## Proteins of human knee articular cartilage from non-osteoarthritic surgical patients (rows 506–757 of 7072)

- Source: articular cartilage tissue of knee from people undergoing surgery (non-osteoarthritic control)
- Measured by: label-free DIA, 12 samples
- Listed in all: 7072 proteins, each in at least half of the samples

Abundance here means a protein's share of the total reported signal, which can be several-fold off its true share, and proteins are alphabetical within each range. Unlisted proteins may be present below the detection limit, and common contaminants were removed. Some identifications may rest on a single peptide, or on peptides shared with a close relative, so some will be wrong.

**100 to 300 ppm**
ACAA2 (3-ketoacyl-CoA thiolase, mitochondrial); ACO1 (Cytoplasmic aconitate hydratase); ACO2 (Aconitate hydratase, mitochondrial); ACTN2 (Alpha-actinin-2); ACTR2 (Actin-related protein 2); AHCY (Adenosylhomocysteinase); AKR1A1 (Aldo-keto reductase family 1 member A1); AKR1C2 (Aldo-keto reductase family 1 member C2); AKR7A2 (Aflatoxin B1 aldehyde reductase member 2); ALDOC (Fructose-bisphosphate aldolase C); ALOX5AP (Arachidonate 5-lipoxygenase-activating protein); ANPEP (Aminopeptidase N); AP2S1 (AP-2 complex subunit sigma); APOH (Beta-2-glycoprotein 1).
APRT (Adenine phosphoribosyltransferase); AQP1 (Aquaporin-1); ARF6 (ADP-ribosylation factor 6); ARL8B (ADP-ribosylation factor-like protein 8B); ARPC5 (Actin-related protein 2/3 complex subunit 5); ASPH (Aspartyl/asparaginyl beta-hydroxylase); ATIC (Bifunctional purine biosynthesis protein ATIC); ATP5PB (ATP synthase peripheral stalk subunit b, mitochondrial); ATP6V1G1 (V-type proton ATPase subunit G 1); BLVRA (Biliverdin reductase A); BSG (Basigin); C1QTNF8 (Complement C1q tumor necrosis factor-related protein 8); C1R (Complement C1r subcomponent); C1S (Complement C1s subcomponent).
C2 (Complement C2); C8B (Complement component C8 beta chain); C8G (Complement component C8 gamma chain); CA3 (Carbonic anhydrase 3); CAPG (Macrophage-capping protein); CBR1 (Carbonyl reductase [NADPH] 1); CBR3 (Carbonyl reductase [NADPH] 3); CCDC80 (Coiled-coil domain-containing protein 80); CCL18 (C-C motif chemokine 18); CCT2 (T-complex protein 1 subunit beta); CCT6A (T-complex protein 1 subunit zeta); CD109 (CD109 antigen); CDC42 (Cell division control protein 42 homolog); CES1 (Liver carboxylesterase 1).
CES1P1 (Putative inactive carboxylesterase 4); CFD (Complement factor D); CHI3L1 (Chitinase-3-like protein 1); CHMP1B (Charged multivesicular body protein 1b); CLTC (Clathrin heavy chain 1); CNN2 (Calponin-2); COL15A1 (Collagen alpha-1(XV) chain); COX4I1 (Cytochrome c oxidase subunit 4 isoform 1, mitochondrial); CPA3 (Mast cell carboxypeptidase A); CSRP1 (Cysteine and glycine-rich protein 1); CTSG (Cathepsin G); CTSZ (Cathepsin Z); CYBRD1 (Plasma membrane ascorbate-dependent reductase CYBRD1); DARS1 (Aspartate--tRNA ligase, cytoplasmic).
DDOST (Dolichyl-diphosphooligosaccharide--protein glycosyltransferase 48 kDa subunit); DECR1 (2,4-dienoyl-CoA reductase [(3E)-enoyl-CoA-producing], mitochondrial); DLAT (Dihydrolipoyllysine-residue acetyltransferase component of pyruvate dehydrogenase complex, mitochondrial); DLD (Dihydrolipoyl dehydrogenase, mitochondrial); DSTN (Destrin); ECHS1 (Enoyl-CoA hydratase, mitochondrial); EEF1B2 (Elongation factor 1-beta); EIF4A1 (Eukaryotic initiation factor 4A-I); EIF5A (Eukaryotic translation initiation factor 5A-1); ENPP1 (Ectonucleotide pyrophosphatase/phosphodiesterase family member 1); ERLIN2 (Erlin-2); ESD (S-formylglutathione hydrolase); ETFA (Electron transfer flavoprotein subunit alpha, mitochondrial); ETFB (Electron transfer flavoprotein subunit beta).
EWSR1 (RNA-binding protein EWS); FABP5 (Fatty acid-binding protein 5); FAM168B (Myelin-associated neurite-outgrowth inhibitor); FERMT2 (Fermitin family homolog 2); FH (Fumarate hydratase, mitochondrial); FSCN1 (Fascin); GALM (Galactose mutarotase); GDF10 (Growth/differentiation factor 10); GDI2 (Rab GDP dissociation inhibitor beta); GLRX (Glutaredoxin-1); GNAI2 (Guanine nucleotide-binding protein G(i) subunit alpha-2); GNAQ (Guanine nucleotide-binding protein G(q) subunit alpha); GNB1 (Guanine nucleotide-binding protein G(I)/G(S)/G(T) subunit beta-1); GNG5 (Guanine nucleotide-binding protein G(I)/G(S)/G(O) subunit gamma-5).
GOT2 (Aspartate aminotransferase, mitochondrial); GPX1 (Glutathione peroxidase 1); GPX3 (Glutathione peroxidase 3); GPX8 (Probable glutathione peroxidase 8); GREM1 (Gremlin-1); GSR (Glutathione reductase, mitochondrial); GSTM3 (Glutathione S-transferase Mu 3); GSTO1 (Glutathione S-transferase omega-1); H1-10 (Histone H1.10); H2AC11/H2AC7/H2AC18/… (Histone H2A type 1); HADHA (Trifunctional enzyme subunit alpha, mitochondrial); HADHB (Trifunctional enzyme subunit beta, mitochondrial); HEXB (Beta-hexosaminidase subunit beta); HK1 (Hexokinase-1).
HLA-DRA (HLA class II histocompatibility antigen, DR alpha chain); HMGB2 (High mobility group protein B2); HNRNPA0 (Heterogeneous nuclear ribonucleoprotein A0); HNRNPA2B1 (Heterogeneous nuclear ribonucleoproteins A2/B1); HNRNPF (Heterogeneous nuclear ribonucleoprotein F); HNRNPM (Heterogeneous nuclear ribonucleoprotein M); HNRNPU (Heterogeneous nuclear ribonucleoprotein U); HPR (Haptoglobin-related protein); HPRT1 (Hypoxanthine-guanine phosphoribosyltransferase); HSP90AB1 (Heat shock protein HSP 90-beta); HSPD1 (60 kDa heat shock protein, mitochondrial); HSPG2 (Basement membrane-specific heparan sulfate proteoglycan core protein); IDH2 (Isocitrate dehydrogenase [NADP], mitochondrial); IDH3A (Isocitrate dehydrogenase [NAD] subunit alpha, mitochondrial).
IGHV3-64D (Immunoglobulin heavy variable 3-64D); IGHV3-73 (Immunoglobulin heavy variable 3-73); IGHV4-4 (Immunoglobulin heavy variable 4-4); IGKV1-16 (Immunoglobulin kappa variable 1-16); IGKV2-30 (Immunoglobulin kappa variable 2-30); IGLV2-18 (Immunoglobulin lambda variable 2-18); IGLV2-23 (Immunoglobulin lambda variable 2-23); IGLV3-25 (Immunoglobulin lambda variable 3-25); ILK (Scaffold protein ILK); IQGAP1 (Ras GTPase-activating-like protein IQGAP1); KLKB1 (Plasma kallikrein); LAMB1 (Laminin subunit beta-1); LAMP2 (Lysosome-associated membrane glycoprotein 2); LAP3 (Cytosol aminopeptidase).
LBH (Protein LBH); LBP (Lipopolysaccharide-binding protein); LCP1 (Plastin-2); LHPP (Phospholysine phosphohistidine inorganic pyrophosphate phosphatase); LMAN2 (Vesicular integral-membrane protein VIP36); LRRC59 (Leucine-rich repeat-containing protein 59); LTA4H (Leukotriene A-4 hydrolase); LTF (Lactotransferrin); MACROH2A1 (Core histone macro-H2A.1); MAOB (Amine oxidase [flavin-containing] B); MATN2 (Matrilin-2); MB (Myoglobin); MCAM (Cell surface glycoprotein MUC18); MELTF (Melanotransferrin).
MFAP4 (Microfibril-associated glycoprotein 4); MIF (Macrophage migration inhibitory factor); MMP1 (Interstitial collagenase); MMP2 (72 kDa type IV collagenase); MMP9 (Matrix metalloproteinase-9); MST1 (Hepatocyte growth factor-like protein); MYH7 (Myosin-7); MYH8 (Myosin-8); MYL9 (Myosin regulatory light polypeptide 9); MYOT (Myotilin); NDRG1 (Protein NDRG1); NDUFA4 (Cytochrome c oxidase subunit NDUFA4); NDUFAB1 (Acyl carrier protein, mitochondrial); NDUFB1 (NADH dehydrogenase [ubiquinone] 1 beta subcomplex subunit 1).
NNMT (Nicotinamide N-methyltransferase); PA2G4 (Proliferation-associated protein 2G4); PARVA (Alpha-parvin); PCBP1 (Poly(rC)-binding protein 1); PCYOX1 (Prenylcysteine oxidase 1); PDE4D (3',5'-cyclic-AMP phosphodiesterase 4D); PGRMC2 (Membrane-associated progesterone receptor component 2); PLAT (Tissue-type plasminogen activator); PLTP (Phospholipid transfer protein); PPBP (Platelet basic protein); PPP2R1A (Serine/threonine-protein phosphatase 2A 65 kDa regulatory subunit A alpha isoform); PSMA3 (Proteasome subunit alpha type-3); PSMA5 (Proteasome subunit alpha type-5); PSMB6 (Proteasome subunit beta type-6).
PSME2 (Proteasome activator complex subunit 2); QDPR (Dihydropteridine reductase); RAB6A (Ras-related protein Rab-6A); RAC1 (Ras-related C3 botulinum toxin substrate 1); RACK1 (Small ribosomal subunit protein RACK1); RAP1B (Ras-related protein Rap-1b); RPL11 (Large ribosomal subunit protein uL5); RPL18 (Large ribosomal subunit protein eL18); RPL23 (Large ribosomal subunit protein uL14); RPL28 (Large ribosomal subunit protein eL28); RPL3 (Large ribosomal subunit protein uL3); RPL30 (Large ribosomal subunit protein eL30); RPL32 (Large ribosomal subunit protein eL32); RPL34 (Large ribosomal subunit protein eL34).
RPL35A (Large ribosomal subunit protein eL33); RPL36AL (Ribosomal protein eL42-like); RPL38 (Large ribosomal subunit protein eL38); RPL39/RPL39P5 (Large ribosomal subunit protein eL39); RPL4 (Large ribosomal subunit protein uL4); RPL8 (Large ribosomal subunit protein uL2); RPN1 (Dolichyl-diphosphooligosaccharide--protein glycosyltransferase subunit 1); RPS12 (Small ribosomal subunit protein eS12); RPS13 (Small ribosomal subunit protein uS15); RPS15A (Small ribosomal subunit protein uS8); RPS27L (Ribosomal protein eS27-like); RPS3A (Small ribosomal subunit protein eS1); RPS6 (Small ribosomal subunit protein eS6); RPS7 (Small ribosomal subunit protein eS7).
RTN4 (Reticulon-4); SAR1A (Small COPII coat GTPase SAR1A); SDC4 (Syndecan-4); SDHB (Succinate dehydrogenase [ubiquinone] iron-sulfur subunit, mitochondrial); SEC22B (Vesicle-trafficking protein SEC22b); SEPTIN11 (Septin-11); SEPTIN2 (Septin-2); SERPINB1 (Leukocyte elastase inhibitor); SERPINB6 (Serpin B6); SH3BGRL3 (SH3 domain-binding glutamic acid-rich-like protein 3); SLC14A1 (Urea transporter 1); SLC25A1 (Tricarboxylate transport protein, mitochondrial); SLC25A11 (Mitochondrial 2-oxoglutarate/malate carrier protein); SLC25A20 (Mitochondrial carnitine/acylcarnitine carrier protein).
SLC25A6 (ADP/ATP translocase 3); SLC2A1 (Solute carrier family 2, facilitated glucose transporter member 1); SNX2 (Sorting nexin-2); SPCS1 (Signal peptidase complex subunit 1); SPCS3 (Signal peptidase complex subunit 3); SPP1 (Osteopontin); SPTBN1 (Spectrin beta chain, non-erythrocytic 1); SRP14 (Signal recognition particle 14 kDa protein); SRP9 (Signal recognition particle 9 kDa protein); SRSF3 (Serine/arginine-rich splicing factor 3); SSBP1 (Single-stranded DNA-binding protein, mitochondrial); SSR4 (Translocon-associated protein subunit delta); STIP1 (Stress-induced-phosphoprotein 1); STOM (Stomatin).
STT3A (Dolichyl-diphosphooligosaccharide--protein glycosyltransferase subunit STT3A); TCP1 (T-complex protein 1 subunit alpha); THY1 (Thy-1 membrane glycoprotein); TIMP3 (Metalloproteinase inhibitor 3); TKT (Transketolase); TMED7 (Transmembrane emp24 domain-containing protein 7); TMED9 (Transmembrane emp24 domain-containing protein 9); TMEM167A (Protein kish-A); TMEM205 (Transmembrane protein 205); TMSB4X (Thymosin beta-4); TNNI2 (Troponin I, fast skeletal muscle); TPSB2/TPSAB1 (Tryptase beta-2); TSN (Translin); TUBB4A (Tubulin beta-4A chain).
TUFM (Elongation factor Tu, mitochondrial); TXNDC5 (Thioredoxin domain-containing protein 5); UBE2D3 (Ubiquitin-conjugating enzyme E2 D3); UBE2M (NEDD8-conjugating enzyme Ubc12); UBE2N (Ubiquitin-conjugating enzyme E2 N); UBE2V1 (Ubiquitin-conjugating enzyme E2 variant 1); VAT1 (Synaptic vesicle membrane protein VAT-1 homolog); VCAN (Versican core protein); VCP (Transitional endoplasmic reticulum ATPase); VDAC1 (Non-selective voltage-gated ion channel VDAC1); VDAC3 (Non-selective voltage-gated ion channel VDAC3); VKORC1L1 (Vitamin K epoxide reductase complex subunit 1-like protein 1); YWHAH (14-3-3 protein eta); YWHAQ (14-3-3 protein theta).